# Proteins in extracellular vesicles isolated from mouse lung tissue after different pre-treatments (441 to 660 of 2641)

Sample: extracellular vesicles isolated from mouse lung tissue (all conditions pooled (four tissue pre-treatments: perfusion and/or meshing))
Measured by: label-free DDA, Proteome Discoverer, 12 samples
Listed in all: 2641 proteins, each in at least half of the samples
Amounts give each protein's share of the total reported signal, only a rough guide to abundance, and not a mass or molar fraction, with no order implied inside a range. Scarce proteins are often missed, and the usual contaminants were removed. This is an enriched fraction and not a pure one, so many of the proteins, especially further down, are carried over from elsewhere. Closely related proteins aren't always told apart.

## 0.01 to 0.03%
Phospholipid-transporting ATPase ABCA3 (Abca3) [Q8R420]: known location: endosome and multivesicular body membrane
ATP-dependent translocase ABCB1 (Abcb1a) [P21447]: known location: cell membrane and apical cell membrane
ATP-citrate synthase (Acly) [Q91V92]: known location: cytoplasm and cytosol
Actin-related protein 2 (Actr2) [P61161]: known location: cytoplasm and cytoskeleton
Actin-related protein 3 (Actr3) [Q99JY9]: known location: cytoplasm and cytoskeleton
Adhesion G protein-coupled receptor E5 (Adgre5) [Q9Z0M6]: known location: cell membrane and secreted
Adhesion G protein-coupled receptor F5 (Adgrf5) [G5E8Q8]: known location: cell membrane
Alcohol dehydrogenase class-3 (Adh5) [P28474]: known location: cytoplasm
ADP-dependent glucokinase (Adpgk) [Q8VDL4]: known location: secreted
1-acyl-sn-glycerol-3-phosphate acyltransferase gamma (Agpat3) [Q9D517]: known location: endoplasmic reticulum and nucleus
Agrin (Agrn) [A2ASQ1]: known location: synapse and cell membrane
CD166 antigen (Alcam) [Q61490]: known location: cell membrane and cell projection
Aldehyde dehydrogenase, mitochondrial (Aldh2) [P47738]: known location: mitochondrion
Fructose-bisphosphate aldolase A (Aldoa) [P05064]: known location: cytoplasm and myofibril
Anoctamin-1 (Ano1) [Q8BHY3]: known location: apical cell membrane and presynapse
Anoctamin-10 (Ano10) [Q8BH79]: known location: cell membrane
Anoctamin-6 (Ano6) [Q6P9J9]: known location: cell membrane
AP-1 complex subunit beta-1 (Ap1b1) [O35643]: known location: cytoplasmic vesicle and clathrin-coated vesicle membrane
AP-2 complex subunit alpha-1 (Ap2a1) [P17426]: known location: cell membrane and membrane
Apolipoprotein A-I (Apoa1) [Q00623]: known location: secreted
Amyloid-beta precursor protein (App) [P12023]: known location: cell membrane and membrane
Aquaporin-1 (Aqp1) [Q02013]: known location: cell membrane
Actin-related protein 2/3 complex subunit 2 (Arpc2) [Q9CVB6]: known location: cytoplasm and cytoskeleton
Actin-related protein 2/3 complex subunit 4 (Arpc4) [P59999]: known location: cytoplasm and cytoskeleton
Acid ceramidase (Asah1) [Q9WV54]: known location: lysosome and secreted
Aspartyl/asparaginyl beta-hydroxylase (Asph) [Q8BSY0]: known location: endoplasmic reticulum and sarcoplasmic reticulum membrane
Atlastin-3 (Atl3) [Q91YH5]: known location: endoplasmic reticulum
Sodium/potassium-transporting ATPase subunit alpha-2 (Atp1a2) [Q6PIE5]: known location: membrane and cell membrane
Plasma membrane calcium-transporting ATPase 1 (Atp2b1) [G5E829]: known location: cell membrane and basolateral cell membrane
ATP synthase peripheral stalk subunit b, mitochondrial (Atp5pb) [Q9CQQ7]: known location: mitochondrion
V-type proton ATPase catalytic subunit A (Atp6v1a) [P50516]: known location: cytoplasm and cytosol
Beta-2-microglobulin (B2m) [P01887]: known location: secreted
BPI fold-containing family B member 1 (Bpifb1) [Q61114]: known location: secreted
Seipin (Bscl2) [Q9Z2E9]: known location: endoplasmic reticulum and lipid droplet
Bone marrow stromal antigen 2 (Bst2) [Q8R2Q8]: known location: Golgi and cell membrane
Calcium-binding protein 39 (Cab39) [Q06138]: known location: cytoplasm
Adenylyl cyclase-associated protein 1 (Cap1) [P40124]: known location: cell membrane
Calpain-2 catalytic subunit (Capn2) [O08529]: known location: cytoplasm and cell membrane
F-actin-capping protein subunit beta (Capzb) [P47757]: known location: cytoplasm and cytoskeleton
Caveolin-2 (Cav2) [Q9WVC3]: known location: nucleus and cytoplasm
Caveolae-associated protein 1 (Cavin1) [O54724]: known location: membrane and caveola
Caveolae-associated protein 2 (Cavin2) [Q63918]: known location: cytoplasm and cytosol
Carbonyl reductase [NADPH] 2 (Cbr2) [P08074]: known location: mitochondrion
T-complex protein 1 subunit delta (Cct4) [P80315]: known location: cytoplasm and melanosome
CD151 antigen (Cd151) [O35566]: known location: cell membrane
CD177 antigen (Cd177) [Q8R2S8]: known location: cell membrane
OX-2 membrane glycoprotein (Cd200) [O54901]: known location: cell membrane
H-2 class II histocompatibility antigen gamma chain (Cd74) [P04441]: known location: late endosome and lysosome
Cadherin-1 (Cdh1) [P09803]: known location: cell junction and adherens junction
Cell surface hyaluronidase (Cemip2) [Q5FWI3]: known location: cell membrane
Ceramide synthase 2 (Cers2) [Q924Z4]: known location: endoplasmic reticulum
Complement factor H (Cfh) [P06909]: known location: secreted
Chitinase-3-like protein 1 (Chi3l1) [Q61362]: known location: secreted and extracellular space
Claudin-18 (Cldn18) [P56857]: known location: cell junction and tight junction
Chloride intracellular channel protein 4 (Clic4) [Q9QYB1]: known location: cytoplasm and cytoskeleton
Clathrin light chain A (Clta) [O08585]: known location: cytoplasmic vesicle membrane and membrane
Coatomer subunit alpha (Copa) [Q8CIE6]: known location: cytoplasm and Golgi
Cytochrome c oxidase subunit 4 isoform 1, mitochondrial (Cox4i1) [P19783]: known location: mitochondrion
Cytochrome c oxidase subunit 5A, mitochondrial (Cox5a) [P12787]: known location: mitochondrion
Carboxypeptidase D (Cpd) [O89001]: known location: cell membrane
Protein disulfide isomerase Creld1 (Creld1) [Q91XD7]: known location: membrane
Cysteine-rich protein 2 (Crip2) [Q9DCT8]
Cysteine and glycine-rich protein 1 (Csrp1) [P97315]: known location: nucleus
Catenin beta-1 (Ctnnb1) [Q02248]: known location: cytoplasm and nucleus
Cytochrome b5 type B (Cyb5b) [Q9CQX2]: known location: mitochondrion
Cytochrome P450 20A1 (Cyp20a1) [Q8BKE6]: known location: membrane
Cytochrome P450 2B19 (Cyp2b19) [O55071]: known location: endoplasmic reticulum and microsome membrane
Delta(24)-sterol reductase (Dhcr24) [Q8VCH6]: known location: endoplasmic reticulum and Golgi
Dehydrogenase/reductase SDR family member 7B (Dhrs7b) [Q99J47]: known location: endoplasmic reticulum
DnaJ homolog subfamily C member 5 (Dnajc5) [P60904]: known location: cytoplasm and cytosol
Aspartyl aminopeptidase (Dnpep) [Q9Z2W0]: known location: cytoplasm
Destrin (Dstn) [Q9R0P5]
EH domain-containing protein 3 (Ehd3) [Q9QXY6]: known location: recycling endosome membrane and cell membrane
EH domain-containing protein 4 (Ehd4) [Q9EQP2]: known location: early endosome membrane and recycling endosome membrane
Eukaryotic initiation factor 4A-II (Eif4a2) [P10630]
Embigin (Emb) [P21995]: known location: cell membrane and synapse
ER membrane protein complex subunit 2 (Emc2) [Q9CRD2]: known location: endoplasmic reticulum
ER membrane protein complex subunit 8 (Emc8) [O70378]: known location: endoplasmic reticulum
Endonuclease domain-containing 1 protein (Endod1) [Q8C522]: known location: secreted
Endoglin (Eng) [Q63961]: known location: cell membrane
Band 4.1-like protein 2 (Epb41l2) [O70318]: known location: cytoplasm and cytoskeleton
Epithelial cell adhesion molecule (Epcam) [Q99JW5]: known location: lateral cell membrane and cell junction
Endoplasmic reticulum metallopeptidase 1 (Ermp1) [Q3UVK0]: known location: endoplasmic reticulum
ERO1-like protein alpha (Ero1a) [Q8R180]: known location: endoplasmic reticulum and Golgi
Endoplasmic reticulum resident protein 29 (Erp29) [P57759]: known location: endoplasmic reticulum and melanosome
Endothelial cell-selective adhesion molecule (Esam) [Q925F2]: known location: cell junction and adherens junction
Envoplakin (Evpl) [Q9D952]: known location: cell junction and desmosome
Prothrombin (F2) [P19221]
Coagulation factor V (F5) [O88783]: known location: secreted
Flotillin-1 (Flot1) [O08917]: known location: cell membrane and endosome
Ferritin heavy chain (Fth1) [P09528]: known location: cytoplasm and cytoplasmic vesicle
Polypeptide N-acetylgalactosaminyltransferase 18 (Galnt18) [Q8K1B9]: known location: Golgi
Guanine nucleotide-binding protein G(i) subunit alpha-3 (Gnai3) [Q9DC51]: known location: cytoplasm and cell membrane
Dihydroxyacetone phosphate acyltransferase (Gnpat) [P98192]: known location: peroxisome
GPI-anchor transamidase component GPAA1 (Gpaa1) [Q9WTK3]: known location: endoplasmic reticulum
Glucose-6-phosphate isomerase (Gpi) [P06745]: known location: cytoplasm and secreted
H-2 class II histocompatibility antigen, A-U alpha chain (H2-Aa) [P14438]: known location: membrane
H-2 class I histocompatibility antigen, K-B alpha chain (H2-K1) [P01901]: known location: membrane
Very-long-chain (3R)-3-hydroxyacyl-CoA dehydratase 3 (Hacd3) [Q8K2C9]: known location: endoplasmic reticulum
Signal peptide peptidase (Hm13) [Q9D8V0]: known location: endoplasmic reticulum and membrane
Insulin-like growth factor-binding protein 7 (Igfbp7) [Q61581]: known location: secreted
Integrin alpha-5 (Itga5) [P11688]: known location: cell membrane and cell junction
Integrin alpha-6 (Itga6) [Q61739]: known location: cell membrane
Integrin alpha-9 (Itga9) [B8JK39]: known location: membrane
Integrin alpha-M (Itgam) [P05555]: known location: cell membrane and membrane raft
Integral membrane protein 2B (Itm2b) [O89051]: known location: Golgi and cell membrane
Inositol 1,4,5-trisphosphate-gated calcium channel ITPR1 (Itpr1) [P11881]: known location: endoplasmic reticulum and cytoplasmic vesicle
Junction plakoglobin (Jup) [Q02257]: known location: cell junction and adherens junction
BTB/POZ domain-containing protein KCTD12 (Kctd12) [Q6WVG3]: known location: presynaptic cell membrane and postsynaptic cell membrane
ER lumen protein-retaining receptor 1 (Kdelr1) [Q99JH8]: known location: Golgi and cytoplasmic vesicle
GTPase KRas (Kras) [P32883]: known location: cell membrane and endomembrane system
Laminin subunit alpha-2 (Lama2) [Q60675]: known location: secreted and extracellular space
Plastin-2 (Lcp1) [Q61233]: known location: cytoplasm and cytoskeleton
L-lactate dehydrogenase A chain (Ldha) [P06151]: known location: cytoplasm
Galectin-3-binding protein (Lgals3bp) [Q07797]: known location: secreted and extracellular space
Protein lin-7 homolog C (Lin7c) [O88952]: known location: cell membrane and basolateral cell membrane
Lipase maturation factor 2 (Lmf2) [Q8C3X8]: known location: endoplasmic reticulum
Volume-regulated anion channel subunit LRRC8A (Lrrc8a) [Q80WG5]: known location: cell membrane and lysosome
Leucine-rich repeat neuronal protein 4 (Lrrn4) [P59383]: known location: membrane
Latent-transforming growth factor beta-binding protein 4 (Ltbp4) [Q8K4G1]: known location: secreted and extracellular space
Tyrosine-protein kinase Lyn (Lyn) [P25911]: known location: cell membrane and nucleus
Lymphatic vessel endothelial hyaluronic acid receptor 1 (Lyve1) [Q8BHC0]: known location: membrane
Lysozyme C-2 (Lyz2) [P08905]: known location: secreted
Core histone macro-H2A.1 (Macroh2a1) [Q9QZQ8]: known location: nucleus and chromosome
MAM domain-containing protein 2 (Mamdc2) [Q8CG85]: known location: secreted and extracellular space
Amine oxidase [flavin-containing] B (Maob) [Q8BW75]: known location: mitochondrion
Cell surface glycoprotein MUC18 (Mcam) [Q8R2Y2]: known location: membrane
NADP-dependent malic enzyme (Me1) [P06801]: known location: cytoplasm
Multiple epidermal growth factor-like domains protein 6 (Megf6) [Q80V70]: known location: secreted
Megakaryocyte and platelet inhibitory receptor G6b (Mpig6b) [D7PDD4]: known location: cell membrane
Cytochrome c oxidase subunit 2 (Mtco2) [P00405]: known location: mitochondrion
Myeloid-derived growth factor (Mydgf) [Q9CPT4]: known location: secreted and endoplasmic reticulum
Myosin light chain kinase, smooth muscle (Mylk) [Q6PDN3]: known location: cytoplasm and cell projection
N-acetylated-alpha-linked acidic dipeptidase 2 (Naalad2) [Q9CZR2]: known location: cell membrane
Neurocalcin-delta (Ncald) [Q91X97]
Bifunctional heparan sulfate N-deacetylase/N-sulfotransferase 1 (Ndst1) [Q3UHN9]: known location: Golgi
NADH dehydrogenase [ubiquinone] 1 beta subcomplex subunit 10 (Ndufb10) [Q9DCS9]: known location: mitochondrion
Neutrophilic granule protein (Ngp) [O08692]: known location: secreted and cytoplasmic granule
Protein Niban 1 (Niban1) [Q3UW53]: known location: cytoplasm and membrane
Nidogen-1 (Nid1) [P10493]: known location: secreted and extracellular space
Nucleoside diphosphate kinase B (Nme2) [Q01768]: known location: cytoplasm and cell projection
NPC intracellular cholesterol transporter 1 (Npc1) [O35604]: known location: late endosome membrane and lysosome
Sterol-4-alpha-carboxylate 3-dehydrogenase, decarboxylating (Nsdhl) [Q9R1J0]: known location: endoplasmic reticulum and lipid droplet
Odorant-binding protein 1b (Obp1b) [A2AEP0]: known location: secreted
Alpha-parvin (Parva) [Q9EPC1]: known location: cell junction and focal adhesion
Prenylcysteine oxidase 1-like (Pcyox1l) [Q8C7K6]: known location: secreted
Programmed cell death protein 6 (Pdcd6) [P12815]: known location: endoplasmic reticulum and cytoplasmic vesicle
Protein disulfide-isomerase A5 (Pdia5) [Q921X9]: known location: endoplasmic reticulum
Profilin-1 (Pfn1) [P62962]: known location: cytoplasm and cytoskeleton
Phosphatidylinositol 4-kinase alpha (Pi4ka) [E9Q3L2]: known location: cytoplasm and cell membrane
Phosphatidylinositol transfer protein alpha isoform (Pitpna) [P53810]: known location: cytoplasm and nucleus
Phosphatidylinositol transfer protein beta isoform (Pitpnb) [P53811]: known location: Golgi and endoplasmic reticulum
Plectin (Plec) [Q9QXS1]: known location: cytoplasm and cytoskeleton
Plasminogen (Plg) [P20918]: known location: secreted
Podocalyxin (Podxl) [Q9R0M4]: known location: apical cell membrane and cell projection
Protein O-glucosyltransferase 3 (Poglut3) [G5E897]: known location: endoplasmic reticulum
Protein O-mannose kinase (Pomk) [Q3TUA9]: known location: endoplasmic reticulum
Serum paraoxonase/arylesterase 2 (Pon2) [Q62086]: known location: membrane
Protein-serine O-palmitoleoyltransferase porcupine (Porcn) [Q9JJJ7]: known location: endoplasmic reticulum
Peptidyl-prolyl cis-trans isomerase C (Ppic) [P30412]: known location: cytoplasm
Peroxiredoxin-4 (Prdx4) [O08807]: known location: cytoplasm and endoplasmic reticulum
cAMP-dependent protein kinase catalytic subunit beta (Prkacb) [P68181]: known location: cytoplasm and cell membrane
Ribose-phosphate pyrophosphokinase 1 (Prps1) [Q9D7G0]
Peroxiredoxin-like 2A (Prxl2a) [Q9CYH2]: known location: cytoplasm and secreted
Proteasome subunit alpha type-2 (Psma2) [P49722]: known location: cytoplasm and nucleus
Proteasome subunit alpha type-5 (Psma5) [Q9Z2U1]: known location: cytoplasm and nucleus
Proteasome subunit beta type-3 (Psmb3) [Q9R1P1]: known location: cytoplasm and nucleus
Proteasome subunit beta type-5 (Psmb5) [O55234]: known location: cytoplasm and nucleus
Proteasome subunit beta type-8 (Psmb8) [P28063]: known location: cytoplasm and nucleus
26S proteasome regulatory subunit 7 (Psmc2) [P46471]: known location: cytoplasm
Prostaglandin E synthase 3 (Ptges3) [Q9R0Q7]: known location: cytoplasm
Ras-related protein Rab-5A (Rab5a) [Q9CQD1]: known location: cell membrane and early endosome membrane
Ras-related protein Rab-7a (Rab7a) [P51150]: known location: cytoplasmic vesicle and phagosome membrane
Ras-related protein Ral-A (Rala) [P63321]: known location: cell membrane and cleavage furrow
Ras-related protein Rap-1A (Rap1a) [P62835]: known location: cell membrane and cell junction
Ras-related protein Rap-2c (Rap2c) [Q8BU31]: known location: cytoplasm and recycling endosome membrane
Retinol dehydrogenase 11 (Rdh11) [Q9QYF1]: known location: endoplasmic reticulum
Inactive rhomboid protein 2 (Rhbdf2) [Q80WQ6]: known location: endoplasmic reticulum
Rho-related GTP-binding protein RhoG (Rhog) [P84096]: known location: cell membrane
Large ribosomal subunit protein uL1 (Rpl10a) [P53026]: known location: cytoplasm
Large ribosomal subunit protein eL14 (Rpl14) [Q9CR57]: known location: cytoplasm
Large ribosomal subunit protein eL33 (Rpl35a) [O55142]: known location: cytoplasm
Large ribosomal subunit protein eL8 (Rpl7a) [P12970]: known location: cytoplasm
Small ribosomal subunit protein eS1 (Rps3a) [P97351]: known location: cytoplasm and nucleus
Small ribosomal subunit protein eS4 (Rps4x) [P62702]: known location: cytoplasm and nucleus
Ryanodine receptor 2 (Ryr2) [E9Q401]: known location: sarcoplasmic reticulum membrane
Stromal cell-derived factor 2-like protein 1 (Sdf2l1) [Q9ESP1]: known location: endoplasmic reticulum
Septin-7 (Septin7) [O55131]: known location: cytoplasm and chromosome
Septin-8 (Septin8) [Q8CHH9]: known location: cytoplasm and cytoskeleton
Solute carrier family 12 member 4 (Slc12a4) [Q9JIS8]: known location: cell membrane
Solute carrier family 25 member 3 (Slc25a3) [Q8VEM8]: known location: mitochondrion
Zinc transporter 7 (Slc30a7) [Q9JKN1]: known location: Golgi and cytoplasmic vesicle
Equilibrative nucleobase transporter 1 (Slc43a3) [A2AVZ9]: known location: basolateral cell membrane
Band 3 anion transport protein (Slc4a1) [P04919]: known location: cell membrane and basolateral cell membrane
Solute carrier organic anion transporter family member 2A1 (Slco2a1) [Q9EPT5]: known location: cell membrane and basal cell membrane
Sphingomyelin phosphodiesterase 2 (Smpd2) [O70572]: known location: cell membrane
Beta-2-syntrophin (Sntb2) [Q61235]: known location: membrane and cytoplasmic vesicle
VPS10 domain-containing receptor SorCS2 (Sorcs2) [Q9EPR5]: known location: cell membrane and cell projection
Serine palmitoyltransferase 1 (Sptlc1) [O35704]: known location: endoplasmic reticulum
Sarcalumenin (Srl) [Q7TQ48]: known location: sarcoplasmic reticulum lumen and sarcoplasmic reticulum membrane
Stromal interaction molecule 1 (Stim1) [P70302]: known location: cell membrane and endoplasmic reticulum
Syntaxin-binding protein 1 (Stxbp1) [O08599]: known location: cytoplasm and cytosol
Syntaxin-binding protein 2 (Stxbp2) [Q64324]
Sushi domain-containing protein 2 (Susd2) [Q9DBX3]: known location: cell membrane
Tapasin (Tapbp) [Q9R233]: known location: endoplasmic reticulum
Protein THEM6 (Them6) [Q80ZW2]: known location: secreted
Transmembrane emp24 domain-containing protein 5 (Tmed5) [Q9CXE7]: known location: endoplasmic reticulum and Golgi
Tropomyosin beta chain (Tpm2) [P58774]: known location: cytoplasm and cytoskeleton
Tropomyosin alpha-3 chain (Tpm3) [P21107]: known location: cytoplasm and cytoskeleton
Tropomyosin alpha-4 chain (Tpm4) [Q6IRU2]: known location: cytoplasm and cytoskeleton
Translocating chain-associated membrane protein 1 (Tram1) [Q91V04]: known location: endoplasmic reticulum
Tetraspanin-15 (Tspan15) [F7BWT7]: known location: cell membrane and late endosome membrane
Titin (Ttn) [A2ASS6]: known location: cytoplasm and nucleus
Tubulin beta-1 chain (Tubb1) [A2AQ07]: known location: cytoplasm and cytoskeleton
Thioredoxin domain-containing protein 12 (Txndc12) [Q9CQU0]: known location: endoplasmic reticulum
Ubiquitin-conjugating enzyme E2 variant 2 (Ube2v2) [Q9D2M8]
E3 ubiquitin-protein ligase UBR4 (Ubr4) [A2AN08]: known location: cytoplasm and cytoskeleton
Vascular endothelial growth factor A, long form (Vegfa) [Q00731]: known location: cytoplasm and nucleus
Xanthine dehydrogenase/oxidase (Xdh) [Q00519]: known location: cytoplasm and peroxisome
Xaa-Pro aminopeptidase 2 (Xpnpep2) [B1AVD1]: known location: cell membrane